**Oryza sativa LOC_Os12g37590 Prefoldin subunit 3**

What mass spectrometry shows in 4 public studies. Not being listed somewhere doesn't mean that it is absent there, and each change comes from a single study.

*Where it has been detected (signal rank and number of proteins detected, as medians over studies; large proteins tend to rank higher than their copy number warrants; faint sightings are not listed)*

shoot (Oryza sativa with Rhizoctonia solani)	#1300 of 4300 (1 study)
shoot	#1400 of 4300 (1 study)
cultured cells	#1300 of 1900 (1 study)
leaf	#3100 of 6600 (2 studies, 1200 to 5100)